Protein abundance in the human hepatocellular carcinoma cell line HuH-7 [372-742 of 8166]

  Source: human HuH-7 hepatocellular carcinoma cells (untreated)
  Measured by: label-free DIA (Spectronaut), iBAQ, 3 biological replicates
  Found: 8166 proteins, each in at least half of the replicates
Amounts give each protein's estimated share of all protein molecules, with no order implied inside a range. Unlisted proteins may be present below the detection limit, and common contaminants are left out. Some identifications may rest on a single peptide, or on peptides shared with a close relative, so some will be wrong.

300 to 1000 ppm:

| symbol | protein id | protein name |
| --- | --- | --- |
| AARS1 | P49588 | Alanine--tRNA ligase, cytoplasmic |
| ACTR2 | P61160 | Actin-related protein 2 |
| AIP | O00170 | AH receptor-interacting protein |
| ALYREF | Q86V81 | THO complex subunit 4 |
| APEX1 | P27695 | DNA repair nuclease/redox regulator APEX1 |
| ATP5F1C | P36542 | ATP synthase F(1) complex subunit gamma, mitochondrial |
| ATP5MF | P56134 | ATP synthase F(0) complex subunit f, mitochondrial |
| BAZ1A | Q9NRL2 | Bromodomain adjacent to zinc finger domain protein 1A |
| C1QBP | Q07021 | Complement component 1 Q subcomponent-binding protein, mitochondrial |
| CACYBP | Q9HB71 | Calcyclin-binding protein |
| CDC37 | Q16543 | Hsp90 co-chaperone Cdc37 |
| CDV3 | Q9UKY7 | Protein CDV3 homolog |
| CHCHD2 | Q9Y6H1 | Coiled-coil-helix-coiled-coil-helix domain-containing protein 2 |
| CHP1 | Q99653 | Calcineurin B homologous protein 1 |
| COPZ1 | P61923 | Coatomer subunit zeta-1 |
| COX5B | P10606 | Cytochrome c oxidase subunit 5B, mitochondrial |
| CPNE1 | Q99829 | Copine-1 |
| CTTN | Q14247 | Src substrate cortactin |
| DBN1 | Q16643 | Drebrin |
| DDX17 | Q92841 | Probable ATP-dependent RNA helicase DDX17 |
| DHX15 | O43143 | ATP-dependent RNA helicase DHX15 |
| DSTN | P60981 | Destrin |
| EDF1 | O60869 | Endothelial differentiation-related factor 1 |
| EIF2S1 | P05198 | Eukaryotic translation initiation factor 2 subunit 1 |
| EIF2S3 | P41091 | Eukaryotic translation initiation factor 2 subunit 3 |
| EIF3G | O75821 | Eukaryotic translation initiation factor 3 subunit G |
| EIF4A3 | P38919 | Eukaryotic initiation factor 4A-III |
| EIF4B | P23588 | Eukaryotic translation initiation factor 4B |
| EIF4H | Q15056 | Eukaryotic translation initiation factor 4H |
| ELAVL1 | Q15717 | ELAV-like protein 1 |
| ERH | P84090 | Enhancer of rudimentary homolog |
| EZR | P15311 | Ezrin |
| FADS2 | O95864 | Acyl-CoA 6-desaturase |
| FDPS | P14324 | Farnesyl pyrophosphate synthase |
| G3BP1 | Q13283 | Ras GTPase-activating protein-binding protein 1 |
| GOT1 | P17174 | Aspartate aminotransferase, cytoplasmic |
| GOT2 | P00505 | Aspartate aminotransferase, mitochondrial |
| GPI | P06744 | Glucose-6-phosphate isomerase |
| HDGF | P51858 | Hepatoma-derived growth factor |
| HMGB3 | O15347 | High mobility group protein B3 |
| HMGN3 | Q15651 | High mobility group nucleosome-binding domain-containing protein 3 |
| HNRNPAB | Q99729 | Heterogeneous nuclear ribonucleoprotein A/B |
| HNRNPH3 | P31942 | Heterogeneous nuclear ribonucleoprotein H3 |
| HSPA4 | P34932 | Heat shock 70 kDa protein 4 |
| HSPH1 | Q92598 | Heat shock protein 105 kDa |
| HYOU1 | Q9Y4L1 | Hypoxia up-regulated protein 1 |
| ILF2 | Q12905 | Interleukin enhancer-binding factor 2 |
| JPT2 | Q9H910 | Jupiter microtubule associated homolog 2 |
| KPNB1 | Q14974 | Importin subunit beta-1 |
| LAP3 | P28838 | Cytosol aminopeptidase |
| LIN28B | Q6ZN17 | Protein lin-28 homolog B |
| MACROH2A1 | O75367 | Core histone macro-H2A.1 |
| MARCKS | P29966 | Myristoylated alanine-rich C-kinase substrate |
| MATR3 | P43243 | Matrin-3 |
| MYL6B | P14649 | Myosin light chain 6B |
| NUDC | Q9Y266 | Nuclear migration protein nudC |
| OLA1 | Q9NTK5 | Obg-like ATPase 1 |
| PARP1 | P09874 | Poly [ADP-ribose] polymerase 1 |
| PCBD1 | P61457 | Pterin-4-alpha-carbinolamine dehydratase |
| PCMT1 | P22061 | Protein-L-isoaspartate(D-aspartate) O-methyltransferase |
| PDAP1 | Q13442 | 28 kDa heat- and acid-stable phosphoprotein |
| PRMT1 | Q99873 | Protein arginine N-methyltransferase 1 |
| PRPF19 | Q9UMS4 | Pre-mRNA-processing factor 19 |
| PSMA4 | P25789 | Proteasome subunit alpha type-4 |
| PSMA5 | P28066 | Proteasome subunit alpha type-5 |
| PSMB1 | P20618 | Proteasome subunit beta type-1 |
| PSMB2 | P49721 | Proteasome subunit beta type-2 |
| PSMB6 | P28072 | Proteasome subunit beta type-6 |
| PSMC2 | P35998 | 26S proteasome regulatory subunit 7 |
| PSMC3 | P17980 | 26S proteasome regulatory subunit 6A |
| PSMC6 | P62333 | 26S proteasome regulatory subunit 10B |
| PSMD11 | O00231 | 26S proteasome non-ATPase regulatory subunit 11 |
| PSME1 | Q06323 | Proteasome activator complex subunit 1 |
| PSPC1 | Q8WXF1 | Paraspeckle component 1 |
| PTGES3 | Q15185 | Prostaglandin E synthase 3 |
| RAB2A | P61019 | Ras-related protein Rab-2A |
| RAD23B | P54727 | UV excision repair protein RAD23 homolog B |
| RALY | Q9UKM9 | RNA-binding protein Raly |
| RAP1B | P61224 | Ras-related protein Rap-1b |
| RBMX | P38159 | RNA-binding motif protein, X chromosome |
| RCC1 | P18754 | Regulator of chromosome condensation |
| RPL18A | Q02543 | Large ribosomal subunit protein eL20 |
| RPS27 | P42677 | Small ribosomal subunit protein eS27 |
| RPS6KA3 | P51812 | Ribosomal protein S6 kinase alpha-3 |
| RRBP1 | Q9P2E9 | Ribosome-binding protein 1 |
| RUVBL2 | Q9Y230 | RuvB-like 2 |
| S100A11 | P31949 | Protein S100-A11 |
| SEC22B | O75396 | Vesicle-trafficking protein SEC22b |
| SEC61G | P60059 | Protein transport protein Sec61 subunit gamma |
| SERBP1 | Q8NC51 | SERPINE1 mRNA-binding protein 1 |
| SNRNP70 | P08621 | U1 small nuclear ribonucleoprotein 70 kDa |
| SOD1 | P00441 | Superoxide dismutase [Cu-Zn] |
| SRP9 | P49458 | Signal recognition particle 9 kDa protein |
| SRSF9 | Q13242 | Serine/arginine-rich splicing factor 9 |
| SSB | P05455 | Lupus La protein |
| SSR4 | P51571 | Translocon-associated protein subunit delta |
| TFRC | P02786 | Transferrin receptor protein 1 |
| TLN1 | Q9Y490 | Talin-1 |
| TPM3 | P06753 | Tropomyosin alpha-3 chain |
| UBE2I | P63279 | SUMO-conjugating enzyme UBC9 |
| UQCRC1 | P31930 | Cytochrome b-c1 complex subunit 1, mitochondrial |
| VAT1 | Q99536 | Synaptic vesicle membrane protein VAT-1 homolog |
| VCL | P18206 | Vinculin |
| YWHAG | P61981 | 14-3-3 protein gamma |
| YWHAQ | P27348 | 14-3-3 protein theta |
| ZYX | Q15942 | Zyxin |

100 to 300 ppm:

| gene name | protein id | name |
| --- | --- | --- |
| ABRACL | Q9P1F3 | Costars family protein ABRACL |
| ACAA1 | P09110 | 3-ketoacyl-CoA thiolase, peroxisomal |
| ACOT7 | O00154 | Cytosolic acyl coenzyme A thioester hydrolase |
| ACP1 | P24666 | Low molecular weight phosphotyrosine protein phosphatase |
| ACSL3 | O95573 | Fatty acid CoA ligase Acsl3 |
| ACTR3 | P61158 | Actin-related protein 3 |
| ADH5 | P11766 | Alcohol dehydrogenase class-3 |
| ADI1 | Q9BV57 | Acireductone dioxygenase |
| ADRM1 | Q16186 | Proteasomal ubiquitin receptor ADRM1 |
| ADSS2 | P30520 | Adenylosuccinate synthetase isozyme 2 |
| AHNAK | Q09666 | Neuroblast differentiation-associated protein AHNAK |
| AHSA1 | O95433 | Activator of 90 kDa heat shock protein ATPase homolog 1 |
| AK2 | P54819 | Adenylate kinase 2, mitochondrial |
| AK4 | P27144 | Adenylate kinase 4, mitochondrial |
| AKR1A1 | P14550 | Aldo-keto reductase family 1 member A1 |
| ALDH18A1 | P54886 | Delta-1-pyrroline-5-carboxylate synthase |
| ALDOC | P09972 | Fructose-bisphosphate aldolase C |
| ANP32E | Q9BTT0 | Acidic leucine-rich nuclear phosphoprotein 32 family member E |
| ANXA11 | P50995 | Annexin A11 |
| ANXA6 | P08133 | Annexin A6 |
| APOE | P02649 | Apolipoprotein E |
| ARCN1 | P48444 | Coatomer subunit delta |
| ARF4 | P18085 | ADP-ribosylation factor 4 |
| ARPC2 | O15144 | Actin-related protein 2/3 complex subunit 2 |
| ARPC5 | O15511 | Actin-related protein 2/3 complex subunit 5 |
| ATP2A2 | P16615 | Sarcoplasmic/endoplasmic reticulum calcium ATPase 2 |
| ATP5F1D | P30049 | ATP synthase F(1) complex subunit delta, mitochondrial |
| ATP6V1A | P38606 | V-type proton ATPase catalytic subunit A |
| BANF1 | O75531 | Barrier-to-autointegration factor |
| BOLA2 | Q9H3K6 | BolA-like protein 2 |
| BSG | P35613 | Basigin |
| BUB3 | O43684 | Mitotic checkpoint protein BUB3 |
| CA2 | P00918 | Carbonic anhydrase 2 |
| CAND1 | Q86VP6 | Cullin-associated NEDD8-dissociated protein 1 |
| CAPRIN1 | Q14444 | Caprin-1 |
| CARHSP1 | Q9Y2V2 | Calcium-regulated heat-stable protein 1 |
| CBX5 | P45973 | Chromobox protein homolog 5 |
| CCS | O14618 | Copper chaperone for superoxide dismutase |
| CDC42 | P60953 | Cell division control protein 42 homolog |
| CDK1 | P06493 | Cyclin-dependent kinase 1 |
| CLTA | P09496 | Clathrin light chain A |
| CNDP2 | Q96KP4 | Cytosolic non-specific dipeptidase |
| CNEP1R1 | Q8N9A8 | Nuclear envelope phosphatase-regulatory subunit 1 |
| CNPY2 | Q9Y2B0 | Protein canopy homolog 2 |
| COPA | P53621 | Coatomer subunit alpha |
| COPE | O14579 | Coatomer subunit epsilon |
| CORO1C | Q9ULV4 | Coronin-1C |
| COTL1 | Q14019 | Coactosin-like protein |
| COX7A2 | P14406 | Cytochrome c oxidase subunit 7A2, mitochondrial |
| CPSF6 | Q16630 | Cleavage and polyadenylation specificity factor subunit 6 |
| CRKL | P46109 | Crk-like protein |
| CRYZ | Q08257 | Quinone oxidoreductase |
| CSE1L | P55060 | Exportin-2 |
| CSRP1 | P21291 | Cysteine and glycine-rich protein 1 |
| CSTB | P04080 | Cystatin-B |
| CYB5R3 | P00387 | NADH-cytochrome b5 reductase 3 |
| DAD1 | P61803 | Dolichyl-diphosphooligosaccharide--protein glycosyltransferase subunit DAD1 |
| DAG1 | Q14118 | Dystroglycan 1 |
| DARS1 | P14868 | Aspartate--tRNA ligase, cytoplasmic |
| DCTN2 | Q13561 | Dynactin subunit 2 |
| DDB1 | Q16531 | DNA damage-binding protein 1 |
| DDX21 | Q9NR30 | Nucleolar RNA helicase 2 |
| DECR1 | Q16698 | 2,4-dienoyl-CoA reductase [(3E)-enoyl-CoA-producing], mitochondrial |
| DHX9 | Q08211 | ATP-dependent RNA helicase A |
| DLAT | P10515 | Dihydrolipoyllysine-residue acetyltransferase component of pyruvate dehydrogenase complex, mitochondrial |
| DLD | P09622 | Dihydrolipoyl dehydrogenase, mitochondrial |
| DNAJA1 | P31689 | DnaJ homolog subfamily A member 1 |
| DNAJB1 | P25685 | DnaJ homolog subfamily B member 1 |
| DPYSL2 | Q16555 | Dihydropyrimidinase-related protein 2 |
| DTYMK | P23919 | Thymidylate kinase |
| DUSP3 | P51452 | Dual specificity protein phosphatase 3 |
| DYNC1H1 | Q14204 | Cytoplasmic dynein 1 heavy chain 1 |
| DYNLL1 | P63167 | Dynein light chain 1, cytoplasmic |
| DYNLRB2 | Q8TF09 | Dynein light chain roadblock-type 2 |
| ECHS1 | P30084 | Enoyl-CoA hydratase, mitochondrial |
| EEF1A2 | Q05639 | Elongation factor 1-alpha 2 |
| EIF1 | P41567 | Eukaryotic translation initiation factor 1 |
| EIF1AX | P47813 | Eukaryotic translation initiation factor 1A, X-chromosomal |
| EIF2S2 | P20042 | Eukaryotic translation initiation factor 2 subunit 2 |
| EIF3A | Q14152 | Eukaryotic translation initiation factor 3 subunit A |
| EIF3B | P55884 | Eukaryotic translation initiation factor 3 subunit B |
| EIF3C | Q99613 | Eukaryotic translation initiation factor 3 subunit C |
| EIF3F | O00303 | Eukaryotic translation initiation factor 3 subunit F |
| EIF3I | Q13347 | Eukaryotic translation initiation factor 3 subunit I |
| EIF4A2 | Q14240 | Eukaryotic initiation factor 4A-II |
| EIF4G1 | Q04637 | Eukaryotic translation initiation factor 4 gamma 1 |
| EIF5 | P55010 | Eukaryotic translation initiation factor 5 |
| ENAH | Q8N8S7 | Protein enabled homolog |
| EPHX1 | P07099 | Epoxide hydrolase 1 |
| ESYT1 | Q9BSJ8 | Extended synaptotagmin-1 |
| EWSR1 | Q01844 | RNA-binding protein EWS |
| FAM110D | Q8TAY7 | Protein FAM110D |
| FKBP11 | Q9NYL4 | Peptidyl-prolyl cis-trans isomerase FKBP11 |
| FKBP2 | P26885 | Peptidyl-prolyl cis-trans isomerase FKBP2 |
| FKBP3 | Q00688 | Peptidyl-prolyl cis-trans isomerase FKBP3 |
| FKBP4 | Q02790 | Peptidyl-prolyl cis-trans isomerase FKBP4 |
| FTL | P02792 | Ferritin light chain |
| FUBP1 | Q96AE4 | Far upstream element-binding protein 1 |
| G3BP2 | Q9UN86 | Ras GTPase-activating protein-binding protein 2 |
| GAMT | Q14353 | Guanidinoacetate N-methyltransferase |
| GFPT1 | Q06210 | Glutamine--fructose-6-phosphate aminotransferase [isomerizing] 1 |
| GLOD4 | Q9HC38 | Glyoxalase domain-containing protein 4 |
| GLRX3 | O76003 | Glutaredoxin-3 |
| GNPDA2 | Q8TDQ7 | Glucosamine-6-phosphate deaminase 2 |
| GRHPR | Q9UBQ7 | Glyoxylate reductase/hydroxypyruvate reductase |
| GSR | P00390 | Glutathione reductase, mitochondrial |
| GSS | P48637 | Glutathione synthetase |
| HADHA | P40939 | Trifunctional enzyme subunit alpha, mitochondrial |
| HADHB | P55084 | Trifunctional enzyme subunit beta, mitochondrial |
| HDLBP | Q00341 | Vigilin |
| HEBP1 | Q9NRV9 | Heme-binding protein 1 |
| HIGD1A | Q9Y241 | HIG1 domain family member 1A, mitochondrial |
| HMGA2 | P52926 | High mobility group protein HMGI-C |
| HNRNPA0 | Q13151 | Heterogeneous nuclear ribonucleoprotein A0 |
| HNRNPF | P52597 | Heterogeneous nuclear ribonucleoprotein F |
| HNRNPR | O43390 | Heterogeneous nuclear ribonucleoprotein R |
| HSD17B11 | Q8NBQ5 | Estradiol 17-beta-dehydrogenase 11 |
| HSD17B4 | P51659 | Peroxisomal multifunctional enzyme type 2 |
| IGF2BP3 | O00425 | Insulin-like growth factor 2 mRNA-binding protein 3 |
| ISG15 | P05161 | Ubiquitin-like protein ISG15 |
| ITGB1 | P05556 | Integrin beta-1 |
| KARS1 | Q15046 | Lysine--tRNA ligase |
| KRAS | P01116 | GTPase KRas |
| LMAN1 | P49257 | Protein ERGIC-53 |
| LMAN2 | Q12907 | Vesicular integral-membrane protein VIP36 |
| LMNB1 | P20700 | Lamin-B1 |
| LMNB2 | Q03252 | Lamin-B2 |
| LRPAP1 | P30533 | Alpha-2-macroglobulin receptor-associated protein |
| LSM6 | P62312 | U6 snRNA-associated Sm-like protein LSm6 |
| MAGI3 | Q5TCQ9 | Membrane-associated guanylate kinase, WW and PDZ domain-containing protein 3 |
| MAL2 | Q969L2 | Protein MAL2 |
| MAP1LC3A | Q9H492 | Microtubule-associated protein 1 light chain 3 alpha |
| MAP4 | P27816 | Microtubule-associated protein 4 |
| MAT2A | P31153 | S-adenosylmethionine synthase isoform type-2 |
| MCM2 | P49736 | DNA replication licensing factor MCM2 |
| MCM3 | P25205 | DNA replication licensing factor MCM3 |
| MCM4 | P33991 | DNA replication licensing factor MCM4 |
| MCM5 | P33992 | DNA replication licensing factor MCM5 |
| MCM6 | Q14566 | DNA replication licensing factor MCM6 |
| MCM7 | P33993 | DNA replication licensing factor MCM7 |
| MGST2 | Q99735 | Microsomal glutathione S-transferase 2 |
| MPST | P25325 | 3-mercaptopyruvate sulfurtransferase |
| MT-CO2 | P00403 | Cytochrome c oxidase subunit 2 |
| MTHFD1 | P11586 | C-1-tetrahydrofolate synthase, cytoplasmic |
| MTPN | P58546 | Myotrophin |
| MTTP | P55157 | Microsomal triglyceride transfer protein large subunit |
| MVD | P53602 | Diphosphomevalonate decarboxylase |
| MYDGF | Q969H8 | Myeloid-derived growth factor |
| MYH10 | P35580 | Myosin-10 |
| NAP1L4 | Q99733 | Nucleosome assembly protein 1-like 4 |
| NARS1 | O43776 | Asparagine--tRNA ligase, cytoplasmic |
| NDUFB10 | O96000 | NADH dehydrogenase [ubiquinone] 1 beta subcomplex subunit 10 |
| NES | P48681 | Nestin |
| NIPSNAP1 | Q9BPW8 | Protein NipSnap homolog 1 |
| NQO1 | P15559 | NAD(P)H dehydrogenase [quinone] 1 |
| NSFL1C | Q9UNZ2 | NSFL1 cofactor p47 |
| NUDT21 | O43809 | Cleavage and polyadenylation specificity factor subunit 5 |
| OAT | P04181 | Ornithine aminotransferase, mitochondrial |
| PAFAH1B2 | P68402 | Platelet-activating factor acetylhydrolase IB subunit alpha2 |
| PAFAH1B3 | Q15102 | Platelet-activating factor acetylhydrolase IB subunit alpha1 |
| PAWR | Q96IZ0 | PRKC apoptosis WT1 regulator protein |
| PCNP | Q8WW12 | PEST proteolytic signal-containing nuclear protein |
| PDCD6IP | Q8WUM4 | Programmed cell death 6-interacting protein |
| PDHA1 | P08559 | Pyruvate dehydrogenase E1 component subunit alpha, somatic form, mitochondrial |
| PDHB | P11177 | Pyruvate dehydrogenase E1 component subunit beta, mitochondrial |
| PDLIM5 | Q96HC4 | PDZ and LIM domain protein 5 |
| PEPD | P12955 | Xaa-Pro dipeptidase |
| PGLS | O95336 | 6-phosphogluconolactonase |
| PHPT1 | Q9NRX4 | 14 kDa phosphohistidine phosphatase |
| PIN1 | Q13526 | Peptidyl-prolyl cis-trans isomerase NIMA-interacting 1 |
| PLIN2 | Q99541 | Perilipin-2 |
| PLIN3 | O60664 | Perilipin-3 |
| PNP | P00491 | Purine nucleoside phosphorylase |
| POR | P16435 | NADPH--cytochrome P450 reductase |
| PPP1CA | P62136 | Serine/threonine-protein phosphatase PP1-alpha catalytic subunit |
| PPP2CB | P62714 | Serine/threonine-protein phosphatase 2A catalytic subunit beta isoform |
| PPP2R1A | P30153 | Serine/threonine-protein phosphatase 2A 65 kDa regulatory subunit A alpha isoform |
| PRKDC | P78527 | DNA-dependent protein kinase catalytic subunit |
| PSMA2 | P25787 | Proteasome subunit alpha type-2 |
| PSMA3 | P25788 | Proteasome subunit alpha type-3 |
| PSMA6 | P60900 | Proteasome subunit alpha type-6 |
| PSMB3 | P49720 | Proteasome subunit beta type-3 |
| PSMB4 | P28070 | Proteasome subunit beta type-4 |
| PSMB5 | P28074 | Proteasome subunit beta type-5 |
| PSMB7 | Q99436 | Proteasome subunit beta type-7 |
| PSMC1 | P62191 | 26S proteasome regulatory subunit 4 |
| PSMC4 | P43686 | 26S proteasome regulatory subunit 6B |
| PSMC5 | P62195 | 26S proteasome regulatory subunit 8 |
| PSMD14 | O00487 | 26S proteasome non-ATPase regulatory subunit 14 |
| PSMD2 | Q13200 | 26S proteasome non-ATPase regulatory subunit 2 |
| PSMD3 | O43242 | 26S proteasome non-ATPase regulatory subunit 3 |
| PSME2 | Q9UL46 | Proteasome activator complex subunit 2 |
| PSME3 | P61289 | Proteasome activator complex subunit 3 |
| PUF60 | Q9UHX1 | Poly(U)-binding-splicing factor PUF60 |
| QARS1 | P47897 | Glutamine--tRNA ligase |
| QDPR | P09417 | Dihydropteridine reductase |
| RAB14 | P61106 | Ras-related protein Rab-14 |
| RAB5A | P20339 | Ras-related protein Rab-5A |
| RAB6A | P20340 | Ras-related protein Rab-6A |
| RALB | P11234 | Ras-related protein Ral-B |
| RARS1 | P54136 | Arginine--tRNA ligase, cytoplasmic |
| RBM14 | Q96PK6 | RNA-binding protein 14 |
| RBM3 | P98179 | RNA-binding protein 3 |
| RNPS1 | Q15287 | RNA-binding protein with serine-rich domain 1 |
| RPN2 | P04844 | Dolichyl-diphosphooligosaccharide--protein glycosyltransferase subunit 2 |
| RTCB | Q9Y3I0 | RNA-splicing ligase RtcB homolog |
| RUVBL1 | Q9Y265 | RuvB-like 1 |
| S100A6 | P06703 | Protein S100-A6 |
| SAR1A | Q9NR31 | Small COPII coat GTPase SAR1A |
| SCFD1 | Q8WVM8 | Sec1 family domain-containing protein 1 |
| SEC61B | P60468 | Protein transport protein Sec61 subunit beta |
| SEPTIN11 | Q9NVA2 | Septin-11 |
| SEPTIN2 | Q15019 | Septin-2 |
| SEPTIN9 | Q9UHD8 | Septin-9 |
| SF1 | Q15637 | Splicing factor 1 |
| SF3B2 | Q13435 | Splicing factor 3B subunit 2 |
| SF3B6 | Q9Y3B4 | Splicing factor 3B subunit 6 |
| SH3BGRL3 | Q9H299 | SH3 domain-binding glutamic acid-rich-like protein 3 |
| SH3GL1 | Q99961 | Endophilin-A2 |
| SKP1 | P63208 | S-phase kinase-associated protein 1 |
| SLC25A1 | P53007 | Tricarboxylate transport protein, mitochondrial |
| SLC25A6 | P12236 | ADP/ATP translocase 3 |
| SLIRP | Q9GZT3 | SRA stem-loop-interacting RNA-binding protein, mitochondrial |
| SMIM20 | Q8N5G0 | Small integral membrane protein 20 |
| SNRPA | P09012 | U1 small nuclear ribonucleoprotein A |
| SNRPA1 | P09661 | U2 small nuclear ribonucleoprotein A' |
| SNRPB | P14678 | Small nuclear ribonucleoprotein-associated proteins B and B' |
| SNU13 | P55769 | NHP2-like protein 1 |
| SNX3 | O60493 | Sorting nexin-3 |
| SOD2 | P04179 | Superoxide dismutase [Mn], mitochondrial |
| SRM | P19623 | Spermidine synthase |
| SRSF10 | O75494 | Serine/arginine-rich splicing factor 10 |
| SSR1 | P43307 | Translocon-associated protein subunit alpha |
| STAU1 | O95793 | Double-stranded RNA-binding protein Staufen homolog 1 |
| STOML2 | Q9UJZ1 | Stomatin-like protein 2, mitochondrial |
| STRAP | Q9Y3F4 | Serine-threonine kinase receptor-associated protein |
| SUGT1 | Q9Y2Z0 | Protein SGT1 homolog |
| SURF4 | O15260 | Surfeit locus protein 4 |
| TAGLN | Q01995 | Transgelin |
| TARDBP | Q13148 | TAR DNA-binding protein 43 |
| TAX1BP3 | O14907 | Tax1-binding protein 3 |
| TCEA1 | P23193 | Transcription elongation factor A protein 1 |
| TES | Q9UGI8 | Testin |
| TFG | Q92734 | Protein TFG |
| TMED10 | P49755 | Transmembrane emp24 domain-containing protein 10 |
| TMEM109 | Q9BVC6 | Voltage-gated monoatomic cation channel TMEM109 |
| TOMM22 | Q9NS69 | Mitochondrial import receptor subunit TOM22 homolog |
| TOP1 | P11387 | DNA topoisomerase 1 |
| TPD52L2 | O43399 | Tumor protein D54 |
| TRA2B | P62995 | Transformer-2 protein homolog beta |
| TXNDC12 | O95881 | Thioredoxin domain-containing protein 12 |
| TXNL1 | O43396 | Thioredoxin-like protein 1 |
| U2AF1 | Q01081 | Splicing factor U2AF 35 kDa subunit |
| U2AF2 | P26368 | Splicing factor U2AF 65 kDa subunit |
| UBE2K | P61086 | Ubiquitin-conjugating enzyme E2 K |
| UBE2M | P61081 | NEDD8-conjugating enzyme Ubc12 |
| UCHL1 | P09936 | Ubiquitin carboxyl-terminal hydrolase isozyme L1 |
| UCHL3 | P15374 | Ubiquitin carboxyl-terminal hydrolase isozyme L3 |
| UFM1 | P61960 | Ubiquitin-fold modifier 1 |
| UGP2 | Q16851 | UTP--glucose-1-phosphate uridylyltransferase |
| USP14 | P54578 | Ubiquitin carboxyl-terminal hydrolase 14 |
| VARS1 | P26640 | Valine--tRNA ligase |
| VDAC3 | Q9Y277 | Non-selective voltage-gated ion channel VDAC3 |
| VTA1 | Q9NP79 | Vacuolar protein sorting-associated protein VTA1 homolog |
| YWHAH | Q04917 | 14-3-3 protein eta |